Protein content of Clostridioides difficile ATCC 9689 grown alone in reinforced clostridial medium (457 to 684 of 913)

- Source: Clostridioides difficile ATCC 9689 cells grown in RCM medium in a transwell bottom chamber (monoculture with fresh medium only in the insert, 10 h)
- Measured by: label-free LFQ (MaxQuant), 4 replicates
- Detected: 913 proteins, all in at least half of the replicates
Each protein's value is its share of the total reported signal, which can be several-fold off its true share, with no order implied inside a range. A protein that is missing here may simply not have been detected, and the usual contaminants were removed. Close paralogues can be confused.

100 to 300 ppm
{"symbol": "abgB2", "name": "Aminobenzoyl-glutamate utilization protein"}
{"symbol": "accB", "name": "Biotin carboxyl carrier protein of acetyl-CoA carboxylase"}
{"symbol": "accC", "name": "Biotin carboxylase"}
{"symbol": "accD", "name": "Acetyl-coenzyme A carboxylase carboxyl transferase subunit beta"}
{"symbol": "acoC", "name": "E2 component of acetoin dehydrogenase enzyme system (Dihydrolipoamide acetyltransferase)"}
{"symbol": "appF", "name": "Oligopeptide ABC transporter ATP-binding protein"}
{"symbol": "cbiA", "name": "Cobyrinate a,c-diamide synthase"}
{"symbol": "cbiH", "name": "Cobalt-precorrin-3b c(17)-methyltransferase"}
{"symbol": "cbiO_1", "name": "Energy-coupling factor transporter ATP-binding protein EcfA"}
{"symbol": "cbiP", "name": "Cobyric acid synthase"}
{"symbol": "ccpA", "name": "LacI family transcriptional regulator"}
{"symbol": "CDIF1296T_00007", "name": "Gas vesicle protein"}
{"symbol": "CDIF1296T_00086", "name": "DNA repair protein"}
{"symbol": "CDIF1296T_00119", "name": "tRNA/rRNA methyltransferase"}
{"symbol": "CDIF1296T_00309", "name": "2-dehydropantoate 2-reductase"}
{"symbol": "CDIF1296T_00316", "name": "NCAIR mutase-like protein"}
{"symbol": "CDIF1296T_00324", "name": "Phage repressor"}
{"symbol": "CDIF1296T_00401", "name": "Uncharacterized protein"}
{"symbol": "CDIF1296T_00402", "name": "Phage-like protein"}
{"symbol": "CDIF1296T_00502", "name": "NimC/NimA family protein"}
{"symbol": "CDIF1296T_00519", "name": "Iron-sulfur-binding protein"}
{"symbol": "CDIF1296T_00538", "name": "ArsR family transcriptional regulator"}
{"symbol": "CDIF1296T_00558", "name": "M18 family aminopeptidase"}
{"symbol": "CDIF1296T_00559", "name": "Phospholipase, patatin family"}
{"symbol": "CDIF1296T_00569", "name": "Uncharacterized protein"}
{"symbol": "CDIF1296T_00570", "name": "Uncharacterized protein"}
{"symbol": "CDIF1296T_00625", "name": "Glyoxalase-like domain protein"}
{"symbol": "CDIF1296T_00673", "name": "Hemagglutinin/adhesin"}
{"symbol": "CDIF1296T_00687", "name": "Peptidase M20 domain-containing protein 2"}
{"symbol": "CDIF1296T_00726", "name": "DegV family protein"}
{"symbol": "CDIF1296T_00736", "name": "Putative HD superfamily hydrolase"}
{"symbol": "CDIF1296T_00835", "name": "GTP cyclohydrolase 1 type 2 homolog"}
{"symbol": "CDIF1296T_00897", "name": "Carbon monoxide dehydrogenase/acetyl-CoA synthase complex, methyltransferase subunit"}
{"symbol": "CDIF1296T_00925", "name": "Reductase"}
{"symbol": "CDIF1296T_00948", "name": "Peptidase M20 domain-containing protein 2"}
{"symbol": "CDIF1296T_00950", "name": "DD-transpeptidase"}
{"symbol": "CDIF1296T_00954", "name": "ABC transporter ATP-binding protein"}
{"symbol": "CDIF1296T_01004", "name": "Reductase"}
{"symbol": "CDIF1296T_01015", "name": "Uncharacterized protein"}
{"symbol": "CDIF1296T_01053", "name": "GntR family transcriptional regulator"}
{"symbol": "CDIF1296T_01059", "name": "Iron-dependent hydrogenase"}
{"symbol": "CDIF1296T_01083", "name": "Thioesterase"}
{"symbol": "CDIF1296T_01130", "name": "N-acetylmuramoyl-L-alanine amidase"}
{"symbol": "CDIF1296T_01148", "name": "Regulatory protein"}
{"symbol": "CDIF1296T_01171", "name": "M18 family aminopeptidase"}
{"symbol": "CDIF1296T_01182", "name": "PTS system transporter subunit IIB"}
{"symbol": "CDIF1296T_01232", "name": "Radical SAM superfamily protein"}
{"symbol": "CDIF1296T_01287", "name": "Acetyltransferase"}
{"symbol": "CDIF1296T_01304", "name": "Protease"}
{"symbol": "CDIF1296T_01312", "name": "Uncharacterized protein"}
{"symbol": "CDIF1296T_01350", "name": "UPF0297 protein CDIF1296T_01350"}
{"symbol": "CDIF1296T_01386", "name": "DegV family protein"}
{"symbol": "CDIF1296T_01399", "name": "DNA helicase"}
{"symbol": "CDIF1296T_01403", "name": "Adenylosuccinate lyase"}
{"symbol": "CDIF1296T_01404", "name": "MarR family transcriptional regulator"}
{"symbol": "CDIF1296T_01419", "name": "Pyridoxal kinase"}
{"symbol": "CDIF1296T_01422", "name": "Regulatory protein"}
{"symbol": "CDIF1296T_01441", "name": "Uncharacterized protein"}
{"symbol": "CDIF1296T_01527", "name": "GTP cyclohydrolase 1 type 2 homolog"}
{"symbol": "CDIF1296T_01529", "name": "5-nitroimidazole reductase"}
{"symbol": "CDIF1296T_01581", "name": "Lactate utilization protein B/C"}
{"symbol": "CDIF1296T_01631", "name": "Peptidylprolyl isomerase"}
{"symbol": "CDIF1296T_01635", "name": "Dehydrogenase accessory protein"}
{"symbol": "CDIF1296T_01732", "name": "Tellurium resistance protein"}
{"symbol": "CDIF1296T_01733", "name": "Lipoprotein"}
{"symbol": "CDIF1296T_01810", "name": "Hydantoinase"}
{"symbol": "CDIF1296T_01812", "name": "Transcriptional regulator"}
{"symbol": "CDIF1296T_01912", "name": "Stage 0 sporulation protein A homolog"}
{"symbol": "CDIF1296T_01924", "name": "L-threonine dehydrogenase"}
{"symbol": "CDIF1296T_01925", "name": "C GCAxxG C C family protein subfamily protein"}
{"symbol": "CDIF1296T_01932", "name": "Tellurium resistance protein"}
{"symbol": "CDIF1296T_02060", "name": "Cyclase"}
{"symbol": "CDIF1296T_02062", "name": "Dipeptidase PepV"}
{"symbol": "CDIF1296T_02120", "name": "N-carbamoyl-L-amino acid hydrolase"}
{"symbol": "CDIF1296T_02142", "name": "Transcriptional regulator"}
{"symbol": "CDIF1296T_02164", "name": "Molybdopterin molybdenumtransferase"}
{"symbol": "CDIF1296T_02203", "name": "Xanthine/uracil permease"}
{"symbol": "CDIF1296T_02221", "name": "2-nitropropane dioxygenase"}
{"symbol": "CDIF1296T_02272", "name": "Iron-sulfur binding protein"}
{"symbol": "CDIF1296T_02275", "name": "Amino-acid ABC transporter ATP-binding protein"}
{"symbol": "CDIF1296T_02282", "name": "Formate dehydrogenase"}
{"symbol": "CDIF1296T_02335", "name": "Radical SAM protein"}
{"symbol": "CDIF1296T_02372", "name": "Peptidylprolyl isomerase"}
{"symbol": "CDIF1296T_02416", "name": "Pilin protein"}
{"symbol": "CDIF1296T_02449", "name": "Toxic anion resistance protein"}
{"symbol": "CDIF1296T_02479", "name": "Sulfonate ABC transportersolute-binding lipoprotein"}
{"symbol": "CDIF1296T_02496", "name": "Aspartate aminotransferase"}
{"symbol": "CDIF1296T_02515", "name": "Flavin reductase"}
{"symbol": "CDIF1296T_02598", "name": "N-acetyltransferase GCN5"}
{"symbol": "CDIF1296T_02620", "name": "Serine-type D-Ala-D-Ala carboxypeptidase"}
{"symbol": "CDIF1296T_02650", "name": "Metal dependent phosphohydrolase"}
{"symbol": "CDIF1296T_02677", "name": "Sugar transporter, substrate-binding lipoprotein"}
{"symbol": "CDIF1296T_02699", "name": "Nitroreductase"}
{"symbol": "CDIF1296T_02709", "name": "Membrane-associated neutral zinc metallopeptidase"}
{"symbol": "CDIF1296T_02717", "name": "YicC-like domain-containing protein"}
{"symbol": "CDIF1296T_02792", "name": "Peptidase"}
{"symbol": "CDIF1296T_02793", "name": "Peptidase"}
{"symbol": "CDIF1296T_02824", "name": "Aminotransferase"}
{"symbol": "CDIF1296T_02834", "name": "Lipoprotein"}
{"symbol": "CDIF1296T_02882", "name": "Hydrolase"}
{"symbol": "CDIF1296T_02904", "name": "Penicillin-binding protein repressor"}
{"symbol": "CDIF1296T_02922", "name": "Cell surface protein"}
{"symbol": "CDIF1296T_02934", "name": "Cell surface protein"}
{"symbol": "CDIF1296T_02985", "name": "Zinc-binding dehydrogenase"}
{"symbol": "CDIF1296T_03009", "name": "Regulatory protease"}
{"symbol": "CDIF1296T_03044", "name": "Peptidoglycan-binding exported protein"}
{"symbol": "CDIF1296T_03077", "name": "Pentapeptide repeat family protein"}
{"symbol": "CDIF1296T_03124", "name": "ChW repeat-/cell adhesion domain-containing transglutaminase-like protease"}
{"symbol": "CDIF1296T_03148", "name": "PTS system transporter subunit IIB"}
{"symbol": "CDIF1296T_03192", "name": "Peptidase M20 domain-containing protein 2"}
{"symbol": "CDIF1296T_03197", "name": "PTS system transporter subunit IIA"}
{"symbol": "CDIF1296T_03251", "name": "DNA sulfur modification protein DndD"}
{"symbol": "CDIF1296T_03265", "name": "HTH DNA-binding protein"}
{"symbol": "CDIF1296T_03332", "name": "Amidohydrolase"}
{"symbol": "CDIF1296T_03405", "name": "Uncharacterized protein"}
{"symbol": "CDIF1296T_03427", "name": "D-isomer specific 2-hydroxyacid dehydrogenase"}
{"symbol": "CDIF1296T_03458", "name": "Nitroreductase"}
{"symbol": "CDIF1296T_03553", "name": "Aldose epimerase"}
{"symbol": "CDIF1296T_03598", "name": "Threonylcarbamoyl-AMP synthase"}
{"symbol": "CDIF1296T_03615", "name": "Bifunctional tetrapyrrolemethylase/nucleoside triphosphate pyrophosphohydrolase"}
{"symbol": "CDIF1296T_03631", "name": "Pilin"}
{"symbol": "CDIF1296T_03662", "name": "Nicotinate phosphoribosyltransferase"}
{"symbol": "CDIF1296T_03666", "name": "Methyltransferase small"}
{"symbol": "CDIF1296T_03694", "name": "Dipeptidase"}
{"symbol": "CDIF1296T_03721", "name": "Aminopeptidase"}
{"symbol": "CDIF1296T_03722", "name": "5-methyltetrahydrofolate--homocysteine methyltransferase"}
{"symbol": "CDIF1296T_03745", "name": "Acetyltransferase"}
{"symbol": "CDIF1296T_03797", "name": "DUF3343 domain-containing protein"}
{"symbol": "CDIF1296T_03799", "name": "Transcriptional regulator"}
{"symbol": "CDIF1296T_03804", "name": "Stage 0 sporulation protein"}
{"symbol": "CDIF1296T_03854", "name": "Uncharacterized protein"}
{"symbol": "CDIF1296T_phi131", "name": "Putative transcriptional terminator"}
{"symbol": "CDIF1296T_phi150", "name": "Uncharacterized protein"}
{"symbol": "CDIF1296T_phi169", "name": "Uncharacterized protein"}
{"symbol": "CDIF1296T_phi174", "name": "ALP_N domain-containing protein"}
{"symbol": "cggR", "name": "Central glycolytic gene regulator protein"}
{"symbol": "coaBC", "name": "Coenzyme A biosynthesis bifunctional protein CoaBC"}
{"symbol": "coaD", "name": "Phosphopantetheine adenylyltransferase"}
{"symbol": "cwp66", "name": "Cell surface protein"}
{"symbol": "cwp84", "name": "Cell surface-associated cysteine protease"}
{"symbol": "dapF", "name": "Diaminopimelate epimerase"}
{"symbol": "dapG", "name": "Aspartokinase"}
{"symbol": "ddl", "name": "D-alanine--D-alanine ligase"}
{"symbol": "dltC", "name": "D-alanyl carrier protein"}
{"symbol": "dnaE_1", "name": "DNA polymerase III subunit alpha"}
{"symbol": "dnaL", "name": "DNA ligase"}
{"symbol": "dusB", "name": "tRNA-dihydrouridine synthase"}
{"symbol": "dxs", "name": "1-deoxy-D-xylulose-5-phosphate synthase"}
{"symbol": "engA", "name": ""}
{"symbol": "engB", "name": "Probable GTP-binding protein EngB"}
{"symbol": "fabH", "name": "3-oxoacyl-[acyl-carrier-protein] synthase 3"}
{"symbol": "fchA", "name": "Methenyltetrahydrofolate cyclohydrolase"}
{"symbol": "ffh", "name": "Signal recognition particle protein"}
{"symbol": "fliF", "name": "Flagellar M-ring protein"}
{"symbol": "fliS1", "name": "Flagellar secretion chaperone FliS"}
{"symbol": "fmt", "name": "Methionyl-tRNA formyltransferase"}
{"symbol": "folB", "name": "7,8-dihydroneopterin aldolase"}
{"symbol": "folE", "name": "GTP cyclohydrolase 1"}
{"symbol": "folP", "name": "Dihydropteroate synthase"}
{"symbol": "fruK", "name": "Tagatose-6-phosphate kinase"}
{"symbol": "ftsH2", "name": "ATP-dependent zinc metalloprotease FtsH"}
{"symbol": "ftsY", "name": "Signal recognition particle receptor FtsY"}
{"symbol": "gapN", "name": "NADP-dependent glyceraldehyde-3-phosphate dehydrogenase"}
{"symbol": "gcvPB", "name": "Probable glycine dehydrogenase (decarboxylating) subunit 2"}
{"symbol": "gidA", "name": "tRNA uridine 5-carboxymethylaminomethyl modification enzyme MnmG"}
{"symbol": "glnA", "name": "Glutamine synthetase"}
{"symbol": "glyC", "name": "Glycerol-3-phosphate dehydrogenase"}
{"symbol": "gmk_1", "name": "Guanylate kinase"}
{"symbol": "hgdC", "name": "(R)-2-hydroxyglutaryl-CoA dehydratase subunit alpha"}
{"symbol": "hisA", "name": "1-(5-phosphoribosyl)-5-[(5-phosphoribosylamino)methylideneamino] imidazole-4-carboxamide isomerase"}
{"symbol": "hslO", "name": "33 kDa chaperonin"}
{"symbol": "iscS1", "name": "Cysteine desulfurase"}
{"symbol": "ispA", "name": "Geranyltranstransferase"}
{"symbol": "ispG", "name": "4-hydroxy-3-methylbut-2-en-1-yl diphosphate synthase (flavodoxin)"}
{"symbol": "lepA", "name": "Elongation factor 4"}
{"symbol": "lgt", "name": "Phosphatidylglycerol--prolipoprotein diacylglyceryl transferase"}
{"symbol": "lplA", "name": "Lipoate--protein ligase"}
{"symbol": "luxS", "name": "S-ribosylhomocysteine lyase"}
{"symbol": "lysA", "name": "Diaminopimelate decarboxylase"}
{"symbol": "manC", "name": "Mannose-1-phosphate guanylyltransferase"}
{"symbol": "map1", "name": "Methionine aminopeptidase"}
{"symbol": "metQ", "name": "D-methionine ABC transporter substrate-binding protein"}
{"symbol": "moaB", "name": "Molybdenum cofactor biosynthesis protein"}
{"symbol": "modA", "name": "Molybdenum ABC transporter substrate-binding protein"}
{"symbol": "mreB1", "name": "Cell shape-determining protein MreB"}
{"symbol": "msrAB", "name": "Multifunctional fusion protein"}
{"symbol": "mtlD", "name": "Mannitol-1-phosphate 5-dehydrogenase"}
{"symbol": "murE", "name": "UDP-N-acetylmuramoyl-L-alanyl-D-glutamate--2,6-diaminopimelate ligase"}
{"symbol": "pabB", "name": "Aminodeoxychorismate synthase"}
{"symbol": "pcrA", "name": "DNA helicase"}
{"symbol": "pepA", "name": "Probable cytosol aminopeptidase"}
{"symbol": "plfA", "name": "Pyruvate formate-lyase-activating enzyme"}
{"symbol": "plsX", "name": "Phosphate acyltransferase"}
{"symbol": "pmi", "name": "Mannose-6-phosphate isomerase"}
{"symbol": "polA", "name": "DNA polymerase I"}
{"symbol": "prdD", "name": "PrdD protein"}
{"symbol": "purL", "name": "Formylglycinamidine ribonucleotide synthetase"}
{"symbol": "pyrAA1", "name": "Carbamoyl-phosphate synthase small chain"}
{"symbol": "pyrB", "name": "Aspartate carbamoyltransferase"}
{"symbol": "pyrC", "name": "Dihydroorotase"}
{"symbol": "pyrD_1", "name": "Dihydroorotate dehydrogenase"}
{"symbol": "rbfA", "name": "Ribosome-binding factor A"}
{"symbol": "rho", "name": "Transcription termination factor Rho"}
{"symbol": "rimP", "name": "Ribosome maturation factor RimP"}
{"symbol": "rnc", "name": "Ribonuclease 3"}
{"symbol": "rph", "name": "Multifunctional fusion protein"}
{"symbol": "rpiB2", "name": "Ribose-5-phosphate isomerase 2"}
{"symbol": "rpoZ", "name": "DNA-directed RNA polymerase subunit omega"}
{"symbol": "rpsR", "name": "30S ribosomal protein S18"}
{"symbol": "rsbV", "name": "Anti-sigma factor antagonist"}
{"symbol": "rsbW", "name": "Serine-protein kinase"}
{"symbol": "rsfS", "name": "Ribosomal silencing factor RsfS"}
{"symbol": "rsmI", "name": "Ribosomal RNA small subunit methyltransferase I"}
{"symbol": "sip2_1", "name": "Signal peptidase I"}
{"symbol": "sleC", "name": "Spore peptidoglycan hydrolase"}
{"symbol": "spo0J", "name": "Stage 0 sporulation protein J"}
{"symbol": "spoVG", "name": "Putative septation protein SpoVG"}
{"symbol": "stk", "name": "Non-specific serine/threonine protein kinase"}
{"symbol": "thyX", "name": "Flavin-dependent thymidylate synthase"}
{"symbol": "tkt_2", "name": "Transketolase, pyridine binding subunit"}
{"symbol": "tldD", "name": "Regulatory protease"}
{"symbol": "tmk", "name": "Thymidylate kinase"}
{"symbol": "trmE", "name": "tRNA modification GTPase MnmE"}
{"symbol": "trmU", "name": "tRNA-specific 2-thiouridylase MnmA"}
{"symbol": "uvrA", "name": "UvrABC system protein A"}
{"symbol": "ylmF", "name": "Cell division protein SepF"}
{"symbol": "ynbB", "name": "C-s lyase"}
{"symbol": "yqfL", "name": "Putative pyruvate, phosphate dikinase regulatory protein"}